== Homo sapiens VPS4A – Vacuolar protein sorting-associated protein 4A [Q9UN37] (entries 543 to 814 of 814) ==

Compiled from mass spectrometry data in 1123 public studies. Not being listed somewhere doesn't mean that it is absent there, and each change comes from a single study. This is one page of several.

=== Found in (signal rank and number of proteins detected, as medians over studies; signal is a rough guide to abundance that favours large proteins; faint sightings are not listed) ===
- tumor pericytes | rank 2600 of 5600 (1 study)
- adipose-derived stem cells | rank 2000 of 3100 (1 study)
- colon mucosa | rank 2400 of 4600 (2 studies, 2300 to 2400)
- SK-MEL-239 cells | rank 2400 of 4700 (1 study)
- Ramos cells | rank 2400 of 4500 (5 studies, 710 to 2600)
- MM6 cells | rank 2700 of 5900 (1 study)
- THP-1 cells (Homo sapiens with Semliki Forest virus) | rank 2500 of 4900 (1 study)
- skeletal muscle myotubes | rank 2100 of 3600 (1 study)
- KYSE-270 cells | rank 3200 of 8300 (1 study)
- HCC1937 cells | rank 2300 of 4100 (1 study)
- SIG-M5 cells | rank 2700 of 5800 (1 study)
- A431 cells | rank 3200 of 8000 (2 studies, 2600 to 3800)
- ovarian carcinoma | rank 2400 of 4400 (1 study)
- fibroblasts (Homo sapiens with human cytomegalovirus) | rank 2900 of 6600 (1 study)
- Calu-3 cells | rank 3100 of 7400 (2 studies, 1500 to 4700)
- cardiac fibroblasts | rank 2300 of 3900 (1 study)
- THP-1 macrophages (Homo sapiens with Vaccinia virus) | rank 3100 of 7200 (1 study)
- HGEK-16 gingival keratinocytes (Homo sapiens with Aggregatibacter aphrophilus with Aggregatibacter actinomycetemcomitans) | rank 2100 of 3300 (1 study)
- colorectal tumor | rank 2800 of 6100 (3 studies, 2400 to 4000)
- Capan-2 cells | rank 2500 of 4900 (1 study)
- IMR-32 cells | rank 2000 of 3200 (1 study)
- renal proximal tubular epithelial cells (Homo sapiens with BK polyomavirus) | rank 3200 of 7500 (1 study)
- NCI-H838 cells | rank 2000 of 3100 (1 study)
- pericytes | rank 2900 of 6500 (1 study)
- B cells | rank 2500 of 4900 (2 studies, 1700 to 3400)
- WPMY-1 cells | rank 2000 of 3100 (1 study)
- ERα-CALUX cells | rank 2500 of 4700 (1 study)
- neutrophils | rank 2100 of 3200 (3 studies, 1600 to 2200)
- ovarian tumor | rank 3100 of 7300 (3 studies, 2900 to 3500)
- H1975 cells | rank 2000 of 3000 (1 study)
- cultured breast cell line | rank 3100 of 6900 (1 study)
- MEL202 R625G-DEG cells | rank 3300 of 7900 (1 study)
- Huh7 cells (Homo sapiens with MERS coronavirus) | rank 3100 of 6900 (1 study)
- HGEK-16 gingival keratinocytes (Homo sapiens with Aggregatibacter actinomycetemcomitans) | rank 2100 of 3300 (1 study)
- skin mast cells | rank 2000 of 2900 (1 study)
- THP-1 cells (Homo sapiens with Mycobacterium marinum) | rank 2100 of 3100 (1 study)
- anterior lens capsule | rank 2800 of 5500 (1 study)
- H9 embryonic stem cells | rank 2500 of 4600 (1 study)
- double-positive cells | rank 2800 of 5800 (1 study)
- UM-UC-3 cells | rank 2700 of 5200 (1 study)
- prostate cancer cells | rank 3400 of 8400 (2 studies, 2300 to 4600)
- transplanted colon organoids | rank 2600 of 4700 (1 study)
- SUP-T1 cells | rank 2100 of 3100 (1 study)
- placental villi | rank 2100 of 3200 (1 study)
- KURAMOCHI cells | rank 2700 of 5100 (1 study)
- Hep3B2.1-7 cells | rank 3100 of 6600 (1 study)
- iPSC-derived podocytes | rank 2200 of 3400 (1 study)
- OE33 cells | rank 2600 of 4600 (2 studies, 2000 to 3100)
- HGEK-16 gingival keratinocytes (Homo sapiens with Aggregatibacter aphrophilus) | rank 2200 of 3300 (1 study)
- OVSAHO cells | rank 2700 of 5000 (1 study)
- renal proximal tubular epithelial cells | rank 3300 of 7500 (1 study)
- H226 cells | rank 2200 of 3100 (1 study)
- 2102Ep cells | rank 2200 of 3200 (1 study)
- Ewing sarcoma xenograft tumors (Homo sapiens with Mus musculus) | rank 2900 of 5600 (1 study)
- HMEC-1 cells | rank 2200 of 3300 (1 study)
- spleen | rank 2200 of 3200 (1 study)
- neurons | rank 2900 of 5800 (1 study)
- AML cells | rank 3000 of 5800 (4 studies, 2100 to 3900)
- giant cell tumor of bone cells | rank 3300 of 7000 (1 study)
- 293T cells | rank 2900 of 5400 (2 studies, 2100 to 3600)
- primary hepatocytes | rank 2900 of 5400 (2 studies)
- CaOV3 cells | rank 2800 of 5000 (1 study)
- DKFZ-BT66 cells | rank 3000 of 5700 (1 study)
- liver spheroids | rank 3000 of 5900 (1 study)
- PeTa cells | rank 2400 of 3700 (1 study)
- LX-2 cells | rank 3400 of 7300 (2 studies, 3000 to 3800)
- ABC-1 cells | rank 2300 of 3300 (1 study)
- colon cancer cells | rank 3100 of 6100 (1 study)
- QH cells | rank 2400 of 3500 (1 study)
- induced hepatocytes | rank 3100 of 5900 (1 study)
- WaGa cells (Homo sapiens with Merkel cell polyomavirus) | rank 2600 of 4200 (1 study)
- Huh7 cells (Homo sapiens with Severe acute respiratory syndrome coronavirus 2) | rank 3100 of 5900 (2 studies, 2200 to 4100)
- Hs 578T cells | rank 3100 of 5600 (2 studies, 2100 to 4000)
- tonsil | rank 2900 of 5000 (1 study)
- SK-HEP-1 cells | rank 2500 of 3600 (1 study)
- bile duct | rank 2800 of 4600 (1 study)
- ovarian clear cell carcinoma cells | rank 3200 of 6100 (1 study)
- 293T cells (Homo sapiens with Severe acute respiratory syndrome coronavirus 2) | rank 3600 of 7600 (1 study)
- astrocytes (Homo sapiens with Severe acute respiratory syndrome coronavirus 2) | rank 3100 of 5600 (1 study)
- granulosa cells | rank 2800 of 4600 (3 studies, 1500 to 3700)
- A549 cells (Homo sapiens with Human adenovirus C serotype 5) | rank 3200 of 5600 (1 study)
- liver | rank 3000 of 4900 (13 studies, middle half 2800 to 3200)
- bladder cancer cell lines | rank 3000 of 4900 (1 study)
- N/TERT-1 keratinocytes | rank 3600 of 6900 (1 study)
- pancreatic stroma | rank 3200 of 5300 (1 study)
- MKL-1 cells (Homo sapiens with Merkel cell polyomavirus) | rank 2700 of 3900 (1 study)
- HepAD38 cells | rank 2900 of 4400 (1 study)
- astrocytes (Homo sapiens with Human immunodeficiency virus 1 with Severe acute respiratory syndrome coronavirus 2) | rank 3300 of 5600 (1 study)
- HSMM-C3 cells | rank 2800 of 4100 (1 study)
- coronary artery smooth muscle cells | rank 2800 of 4000 (1 study)
- ME-1 cells | rank 3400 of 5800 (1 study)
- HPAF-II cells | rank 3100 of 4900 (1 study)
- liver sinusoidal endothelial cells | rank 3700 of 6800 (1 study)
- peripheral blood leukemia cells | rank 3400 of 5600 (3 studies, 2300 to 3400)
- K029A cells | rank 3800 of 6600 (1 study)
- peripheral blood AML blasts | rank 3500 of 5500 (1 study)
- fibroblasts (Homo sapiens with Human betaherpesvirus 5) | rank 3900 of 6900 (1 study)
- jejunal enterocytes | rank 3900 of 6200 (1 study)
- NCI-H660 cells | rank 4900 of 9500 (1 study)
- enteroids | rank 4000 of 6300 (1 study)
- jejunal mucosa | rank 4100 of 6400 (1 study)
- DAOY cells | rank 4600 of 7000 (1 study)

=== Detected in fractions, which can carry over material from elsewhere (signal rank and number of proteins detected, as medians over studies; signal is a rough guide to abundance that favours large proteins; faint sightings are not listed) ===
- Caco-2 cells, extracellular vesicles | rank 64 of 1700 (1 study)
- HEK293T cells, extracellular vesicles | rank 100 of 2300 (4 studies, 37 to 240)
- IGR37 cells, insoluble secretome fraction | rank 56 of 420 (1 study)
- urine, extracellular vesicles | rank 110 of 1300 (10 studies, middle half 64 to 280)
- HIPEC cells, extracellular vesicles | rank 180 of 2200 (1 study)
- HIPEC cells, extracellular vesicles (Homo sapiens with Human betaherpesvirus 5) | rank 200 of 2300 (1 study)
- HUVEC, extracellular vesicles (Homo sapiens with Zika virus) | rank 120 of 660 (1 study)
- COLO 205 cells, extracellular vesicles | rank 280 of 2100 (1 study)
- AGS cells, extracellular vesicles | rank 260 of 1400 (1 study)
- LAPC-4 cells, extracellular vesicles | rank 540 of 5600 (1 study)
- MDA-MB-231 cells, extracellular vesicles | rank 310 of 1800 (1 study)
- T128 cells, cell surface | rank 450 of 2800 (1 study)
- ARPE-19 cells, extracellular vesicles | rank 360 of 1700 (1 study)
- AGS cells, extracellular vesicles (Homo sapiens with Helicobacter pylori) | rank 350 of 1600 (1 study)
- amniotic fluid, extracellular vesicles | rank 570 of 4100 (2 studies, 330 to 800)
- K562 cells, lysosomal insoluble fraction | rank 540 of 3600 (1 study)
- OMM2.5 cells, extracellular vesicles | rank 370 of 1600 (1 study)
- HCT116 cells, extracellular vesicles | rank 400 of 1800 (1 study)
- brain microvascular endothelial cells, extracellular vesicles (Homo sapiens with Escherichia coli) | rank 320 of 1200 (1 study)
- Jurkat cells, extracellular vesicles | rank 630 of 4600 (1 study)
- seminal plasma, extracellular vesicles | rank 470 of 2200 (1 study)
- brain microvascular endothelial cells, extracellular vesicles | rank 390 of 1500 (1 study)
- Expi293F cells, extracellular vesicles | rank 550 of 2900 (1 study)
- OVCAR-8 cells, cell surface | rank 370 of 1300 (1 study)
- myoblasts, membranes | rank 580 of 3000 (1 study)
- iPSC-derived astrocytes, extracellular vesicles | rank 640 of 3600 (1 study)
- SW480 cells, extracellular vesicles | rank 490 of 2000 (1 study)
- pancreatic stellate cells, cell surface | rank 460 of 1800 (1 study)
- fibroblasts, cytosol | rank 940 of 6100 (1 study)
- fibroblasts, cytosol (Homo sapiens with Murine respirovirus) | rank 960 of 5900 (1 study)
- iPSC-derived astrocytes, extracellular vesicles (Homo sapiens with JC polyomavirus) | rank 750 of 3600 (1 study)
- MRC-5 cells, membranes | rank 660 of 2800 (1 study)
- rhabdomyosarcoma cells, membranes | rank 880 of 4500 (1 study)
- nasal epithelial cells, mucus | rank 830 of 4000 (1 study)
- bronchial epithelial cells, mucus | rank 870 of 4000 (1 study)
- KE-37 cells, centrosomes | rank 770 of 3000 (1 study)
- iPSC-derived cortical neurons, insoluble fraction | rank 800 of 3200 (1 study)
- iPSC-derived motor neurons, synaptosomes | rank 820 of 3300 (1 study)
- angular gyrus, sarkosyl-insoluble fraction | rank 1300 of 7500 (1 study)
- cerebral cortex, synaptoneurosomes | rank 1200 of 5400 (1 study)
- RPMI 8226 cells, cell surface | rank 1000 of 3400 (1 study)
- IMR-90 cells, insoluble fraction | rank 1500 of 7300 (1 study)
- retinal pigment epithelium, mitochondria-enriched fraction | rank 1200 of 4100 (1 study)
- hippocampus, lysis buffer extract | rank 1200 of 4300 (1 study)
- HEK293 cells, mitochondria | rank 1500 of 7000 (2 studies, 1200 to 1800)
- foreskin fibroblasts, cytoplasm | rank 1400 of 5900 (1 study)
- A549 cells, late endosomes (Homo sapiens with Influenza A virus) | rank 1600 of 7200 (1 study)
- HEK293F cells, cytoplasm | rank 1400 of 5700 (1 study)
- BLaER1 cells, chromatin | rank 1300 of 4800 (1 study)
- K562 cells, NP-40-soluble fraction | rank 1500 of 5400 (1 study)
- A549 cells, early endosomes (Homo sapiens with Influenza A virus) | rank 1900 of 7400 (1 study)
- engineered vascular tissue, ECM-enriched extract (guanidine) | rank 2000 of 7800 (1 study)
- engineered vascular tissue, soluble extract | rank 2200 of 8100 (1 study)

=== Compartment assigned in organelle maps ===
- cytosol | U2OS cells, NCI-H727 cells, HEK293 cells, SGBS adipocytes, iNeurons, iPSC-CMs, A549 cells

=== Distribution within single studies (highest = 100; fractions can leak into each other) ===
- haematopoietic and lymphoid cancer cell lines 100, autonomic ganglia cancer cell lines 68, pleura cancer cell lines 68, skin cancer cell lines 66, down to biliary tract cancer cell lines 32
- RKO cells 100, HT-29 cells 45, induced pluripotent stem cells 45
- NB4 cells 100, SET-2 cells 92, OCI-AML5 cells 89, KG-1a cells 84, down to ME-1 cells 32
- SK-MEL-1 cells 100, A375 cells 72, SH-4 cells 71, G-361 cells 53, down to RPMI-7951 cells 47
- TT cells 100, COR-L24 cells 66, SU.86.86 cells 59, KYSE-270 cells 49
- fractions of trophectoderm stem cells: extracellular vesicles 100, whole 80, nanovesicles 34
- SNU-387 cells 100, HLF cells 84, Huh7 cells 83, SNU-182 cells 81, down to HuH-6 cells 49
- SK-MEL-147 cells 100, NCI-H2030 cells 78, BLM cells 71, Jurkat cells 65, down to A431 cells 35
- AsPC-1 cells 100, Panc 10.05 cells 84, SW1990 cells 69, MIA PaCa-2 cells 55, down to HPAC cells 33
- SNU-387 cells 100, HLF cells 84, Huh7 cells 83, SNU-182 cells 81, down to Huh-6 cells 49
- NCI-H1437 cells culture medium 100, NCI-H1975 cells culture medium 61, NCI-H23 cells culture medium 31
- fractions of neural stem cells: cytosol 100, whole 85, nucleus 48
- fractions of MDA-MB-231 cells: small extracellular vesicles 100, motile vesicles 28, large extracellular vesicles 27, blebbisomes 24

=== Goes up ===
- term vs second trimester gestation [extracellular vesicles isolated from human amniotic fluid]: 4.4× (n=6)
- ulcerative colitis affected area vs control [ascending colon biopsies from pediatric patients]: 5.9× (n=30)
- SARS-CoV-2 infection vs mock [primary human brain astrocytes cultured from healthy cortical tissue]: 1.4× (n=3)
- 7 days storage vs immediate processing, citrate tube [large extracellular vesicles isolated from blood plasma of healthy adults]: 69× (n=3)
- bone marrow (immature) reticulocytes vs circulating reticulocytes [human bone marrow reticulocytes vs human circulating reticulocytes isolated from peripheral blood]: 1.6× (n=4)
- hESC-macrophage engraftment vs no macrophages, day 3 [engineered cardiac microtissues from human embryonic stem cell-derived cardiomyocytes and fibroblasts]: 1.6× (n=7)
- Torin plus CK2 inhibitor vs Torin alone [cultured human cells (FamB set)]: 1.4× (n=4)
- gefitinib-resistant HCC827/GR vs parental HCC827 [human HCC827 lung adenocarcinoma cells]: 1.7× (n=3)
- CSC-enriched spheroids in serum-free 3D culture vs adherent parental cells in serum-containing medium [human HCT116 colorectal cancer cells]: 2.3× (n=3)
- 14 days on 3D PDMS scaffolds vs day 0 [CD34-positive hematopoietic stem cells from mobilized peripheral blood of healthy donors, expanded in vitro]: 1.7× (n=4)
- MERS-CoV infection (24 h) vs mock [human Huh7 hepatoma cells]: 1.3× (n=3)
- day 7 of neuronal induction vs undifferentiated iPSCs [human iPSC-derived cells carrying doxycycline-inducible NGN2, cultured feeder-free]: 1.7× (n=3)
- day 14 of neuronal induction vs undifferentiated iPSCs [human iPSC-derived cells carrying doxycycline-inducible NGN2, cultured feeder-free]: 1.7× (n=3)
- chronic BRAF-inhibitor resistant vs parental, both DMSO-treated [human K029A melanoma cells]: 1.6× (n=3)
- imatinib-resistant K562IR vs imatinib-sensitive K562 [exosomes from human K562 chronic myeloid leukemia cells]: 2.4× (n=5)
- MYLIP knockdown vs non-targeting control [lysosomes isolated by Lyso-IP from human K562 CRISPRi cells (total lysosomal extract)]: 2.2× (n=3)
- ATP6V1E1 knockdown vs non-targeting control [lysosomes isolated by Lyso-IP from human K562 CRISPRi cells (total lysosomal extract)]: 1.4× (n=3)
- CL1-5 cell line vs CL1-0 cell line [membrane proteins from human lung adenocarcinoma cell lines]: 1.7× (n=3)
- M1 macrophages vs monocytes [monocyte-derived myeloid cells from healthy human blood donors vs monocytes from healthy human blood donors]: 1.9× (n=3)
- M2 macrophages vs monocytes [monocyte-derived myeloid cells from healthy human blood donors vs monocytes from healthy human blood donors]: 1.9× (n=3)
- ONECUT2 induction with doxycycline vs uninduced [human NCI-H510 small cell lung cancer cells with doxycycline-inducible ONECUT2]: 1.7× (n=4)
- periprosthetic joint infection vs non-infectious arthroplasty failure [sonicate fluid from arthroplasty components removed at revision surgery from people]: 1.8× (n=24)
- SW620 vs SW480 cells [human SW620 colorectal adenocarcinoma cells vs human SW480 colorectal adenocarcinoma cells]: 1.9× (n=3)

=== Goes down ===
- adipogenic differentiation (14 days) vs undifferentiated [human bone marrow-derived mesenchymal stromal cells expanded in culture]: 3.5× (n=5)
- c9+FTLD-TDP vs healthy control [brain tissue from human donors]: 1.8× (n=10)
- Plasmax vs EMEM culture medium [human CRL-1620 brain cancer cells]: quantified only in EMEM (n=3)
- conversion into adipocyte-like cells vs non-converted fibroblasts [normal human dermal fibroblasts cultured in vitro]: 1.8× (n=6)
- invasive carcinoma vs FOXJ1-negative epithelium [laser-microdissected epithelial cells from human fallopian tube lesions and high-grade serous carcinoma]: 1.5× (n=6)
- USP18 knockout vs wild type, both treated with IFN [human HAP1 cells]: 1.9× (n=3)
- miR-195-5p mimic vs negative control mimic [human HCT116 colorectal cancer cells]: 1.6× (n=3)
- miR-497-5p mimic vs negative control mimic [human HCT116 colorectal cancer cells]: 1.8× (n=3)
- MRPS27 knockout vs wild type [human HEK293 cells]: 1.7× (n=4)
- ATP5F1B knockout vs wild type [human HEK293 cells]: 1.5× (n=3)
- miR-34a vs negative control siRNA [human HEK293T cells]: 1.3× (n=5)
- narciclasine (24 h) vs DMSO [human HMC3 microglial cells]: 1.6× (n=3)
- iPSC 201B7 vs parental dermal fibroblasts [human induced pluripotent stem cells 201B7 vs human dermal fibroblasts HDF1388 in culture]: 1.5× (n=3)
- JC polyomavirus infection (day 28) vs mock infection [small extracellular vesicles from the supernatant of human iPSC-derived astrocytes]: 1.6× (n=4)
- day 7 of differentiation vs day 0 iPSCs [human Ff-I01 iPSCs differentiated into hepatocyte-like cells in 2D culture]: 1.3× (n=3)
- day 11 of differentiation vs day 0 iPSCs [human Ff-I01 iPSCs differentiated into hepatocyte-like cells in 2D culture]: 1.3× (n=3)
- day 13 of differentiation vs day 0 iPSCs [human Ff-I01 iPSCs differentiated into hepatocyte-like cells in 2D culture]: 1.8× (n=3)
- day 17 of differentiation vs day 0 iPSCs [human Ff-I01 iPSCs differentiated into hepatocyte-like cells in 2D culture]: 3.5× (n=2)
- day 21 of differentiation vs day 0 iPSCs [human Ff-I01 iPSCs differentiated into hepatocyte-like cells in 2D culture]: 1.9× (n=3)
- Melbourne Medium vs conventional DMEM, both in 2D culture [human MDA-MB-231 breast cancer cells]: 1.6× (n=4)
- 100 nM crenolanib vs DMSO control [extracellular vesicles secreted by human MOLM-14 acute myeloid leukemia cells]: 1.6× (n=3)
- 10 nM crenolanib plus 50 nM HPI-1 vs DMSO control [extracellular vesicles secreted by human MOLM-14 acute myeloid leukemia cells]: 1.7× (n=3)
- radioresistant OE33R vs parental radiosensitive OE33P [human OE33 oesophageal adenocarcinoma cells]: 1.7× (n=4)
- 500 nM brequinar (7 days) vs DMSO [human PaTu-8902 pancreatic cancer cells]: 1.4× (n=3)
- signet ring carcinoma cells vs non-cancerous epithelial cells [laser-microdissected cells from formalin-fixed prostate tissue of a patient with signet ring cell carcinoma]: 1.7× (n=3)
- FB23-2 (8 µM, 24 h) vs DMSO [patient-derived SU-DIPGXIII diffuse midline glioma cells]: 3.4× (n=3)
- recipients 4 weeks after transplantation vs donors before transplantation [urine of people in living kidney transplantation]: 2.2× (n=23)
- recipients 1 year after transplantation vs donors before transplantation [urine of people in living kidney transplantation]: 1.9× (n=4)

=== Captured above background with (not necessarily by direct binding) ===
- FLAG-SPSB1 pull-down vs empty vector pull-down [anti-FLAG pull-downs from human 293FT cells]: 2.9× (n=4)
- 3xFLAG-AMBRA1 pull-down vs 3xFLAG alone [anti-FLAG pull-downs from human BT-12 atypical teratoid rhabdoid tumor cells]: 2.3× (n=5)
- 3xFLAG-AMBRA1 pull-down vs 3xFLAG alone [anti-FLAG pull-downs from human BT-16 atypical teratoid rhabdoid tumor cells]: 2× (n=5)
- 3xFLAG-AMBRA1 pull-down vs 3xFLAG alone, both with pevonedistat [anti-FLAG pull-downs from human CHLA-266 atypical teratoid rhabdoid tumor cells]: 2.1× (n=5)
- GFP-ERCC1 R156W pull-down vs GFP alone, untreated [anti-GFP pull-downs from human ERCC1-deficient cells expressing GFP constructs]: 7× (n=4)
- CD47 delta TM pull-down vs control vector [anti-HA pull-downs from human glioblastoma cells]: quantified only in CD47 delta TM (n=4)
- wild-type iRhom2-3xHA pull-down vs GFP control [anti-HA immunoprecipitates from human HEK293 cells stably expressing GFP or HA-tagged mouse iRhom2]: 2.2× (n=3)
- APEX2-HspB2 with equimolar HspB3 vs APEX2-NLS control [streptavidin pull-downs of biotinylated proteins from human HEK293T cells]: 2.5× (n=2)
- PXN N-terminal proteoform pull-down vs eDHFR control [Virotrap particle anti-FLAG pull-downs from human HEK293T cells]: 2.1× (n=3)
- HA-NS1 (F103/M106, G184) pull-down vs untransfected control [anti-HA pull-downs from human HEK293T cells]: 3.4× (n=4)
- EGFP-SEPT6 with RID-CA pull-down vs empty vector control [anti-EGFP pull-downs from human HEK293T cells]: 3.5× (n=3)
- Flag-UBL3 pull-down vs Flag empty vector [anti-FLAG pull-downs from human MDA-MB-231 cells]: quantified only in Flag-UBL3 (n=3)
- galectin-9 IP vs isotype IgG IP [anti-galectin-9 immunoprecipitates from human monocyte-derived dendritic cells vs anti-IgG isotype control immunoprecipitates from human monocyte-derived dendritic cells]: quantified only in Gal9 IP (n=3)
- BirA*-KRasG12V pull-down vs BirA* alone, cells on plastic dishes [streptavidin pull-downs from a human pancreatic cell line (KP4, Suit-2 or h6c7) expressing BirA* constructs]: quantified only in KRas plastic (n=3)
- HA-FLAG-CCNF pull-down vs HA-FLAG-TBC1D7 pull-down [anti-HA pull-downs from human SH-SY5Y cells stably expressing HA-FLAG-tagged proteins]: quantified only in CCNF bait (n=3)
- GFP-VPS4a pull-down vs GFP control pull-down [anti-GFP pull-downs from human U2OS cells]: 6600× (n=3)
- Cav-1 pull-down vs IgG isotype control pull-down [anti-Cav-1 pull-downs from human XG-21 myeloma cells vs anti-IgG isotype control pull-downs from human XG-21 myeloma cells]: 2.2× (n=5)

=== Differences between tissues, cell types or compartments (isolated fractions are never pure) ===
- embryonal carcinoma cells vs foreskin fibroblasts [Homo sapiens]: 2.2× higher (n=3)
- density fraction 4 (endo-lysosomal-enriched EVs) vs fraction 1 (plasma membrane-enriched EVs) [extracellular vesicles isolated by density gradient from postmortem brain tissue of individuals with Alzheimer's disease]: 2× higher (n=8)
- P2 subpopulation vs unfractionated bulk sEVs [Homo sapiens cardiac progenitor cells extracellular vesicles]: 1.9× higher (n=4)
- nucleus vs cytosol, resting cells [Homo sapiens CD4+ T cells]: 2.9× lower (n=3)
- membrane/organelle fraction vs cytosol, resting cells [Homo sapiens CD4+ T cells]: 3× lower (n=3)
- nucleus vs cytoplasm in mock-infected cells [Homo sapiens cultured cells]: quantified only in mock cytoplasm (n=4)
- heavy EVs vs small EVs [conditioned medium of human DiFi colorectal cancer cells grown in a 3D hollow-fiber bioreactor]: 6.1× lower (n=4)
- non-vesicular fraction vs small EVs [conditioned medium of human DiFi colorectal cancer cells grown in a 3D hollow-fiber bioreactor]: quantified only in Small EVs (n=4)
- FOXJ1-positive vs FOXJ1-negative epithelium [laser-microdissected epithelial cells from human fallopian tube lesions and high-grade serous carcinoma]: 1.6× lower (n=25)
- nuclear vs cytoplasmic fraction, mock-infected [Homo sapiens foreskin fibroblasts]: 3.4× lower (n=3)
- nuclear fraction vs cytoplasmic fraction [Homo sapiens HEK293F cells]: 1.6× lower (n=4)
- HUVECs vs iPSCs [Homo sapiens]: 2.3× higher (n=3)
- neurites vs somata, wild-type ZNF804A [Homo sapiens iPSC-derived cortical neurons]: 1.8× higher (n=5)
- KURAMOCHI vs NIHOVCAR3 cells [Homo sapiens]: 1.7× higher (n=6)
- liver sinusoidal endothelial cells vs hepatocytes [Homo sapiens]: 4.4× higher (n=3)
- MoVes vs small EVs [extracellular vesicles from human MDA-MB-231 breast cancer cells]: 3.3× lower (n=3)
- nucleus vs whole cell input [human neural stem cells]: 1.8× lower (n=4)
- nucleus vs cytosol [human neural stem cells]: 2.1× lower (n=4)
- RKO cells vs iPSCs [Homo sapiens]: 2.1× higher (n=3)
- small extracellular vesicles vs cell lysate [human SW480 colorectal cancer cells]: 1.6× higher (n=3)
- small membrane-bound remnants vs cell lysate [human SW480 colorectal cancer cells]: 2.4× lower (n=3)
- small extracellular vesicles vs cell lysate [human SW620 colorectal cancer cells]: 2.7× higher (n=3)
- extruded nanovesicles vs whole cell lysate [Homo sapiens trophectoderm stem cells]: 2.6× lower (n=5)

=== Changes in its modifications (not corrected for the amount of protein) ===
- S95 phosphorylation (Q9UN37): monkeypox virus infection (24 h) vs mock [human foreskin fibroblast HFF-1 cells]: 3.1× lower (n=5)
- S95 phosphorylation (Q9UN37): okadaic acid vs untreated [human retinal pigment epithelial cells]: 1.3× lower (n=3)
- S97 phosphorylation (Q9UN37): CT45 siRNA vs control siRNA, carboplatin [human 59M ovarian cancer cells]: 2.1× lower (n=4)
- S97 phosphorylation (Q9UN37): CRP-XL (10 µg/ml, 5 min) vs resting [washed blood platelets from healthy adult volunteers]: 1.4× lower (n=5)
- S97 phosphorylation (Q9UN37): monkeypox virus infection (24 h) vs mock [human foreskin fibroblast HFF-1 cells]: 3× lower (n=5)
- S97 phosphorylation (Q9UN37): cisplatin for 24 h vs untreated, V5 control cells [human OVCAR5 ovarian cancer cells]: 1.6× lower (n=4)
- S97 phosphorylation (Q9UN37): vvDD-IL2 vaccinia virus infection vs mock [human PANC-1 pancreatic carcinoma cells]: 1.4× lower (n=4)
- S97 phosphorylation (Q9UN37): USP7 inhibitor (4 h) vs untreated [human retinal pigment epithelial cells]: 1.5× lower (n=2)
- S97 phosphorylation (Q9UN37): okadaic acid vs untreated [human retinal pigment epithelial cells]: 1.5× lower (n=3)
- S97 phosphorylation (Q9UN37): additional 10% serum (10 min) vs untreated [human SU-DHL-4 cells]: 5.3× higher (n=4)
- S99 phosphorylation (Q9UN37): USP7 inhibitor (4 h) vs untreated [human retinal pigment epithelial cells]: 1.5× lower (n=2)
- S99 phosphorylation (Q9UN37): okadaic acid vs untreated [human retinal pigment epithelial cells]: 1.4× lower (n=3)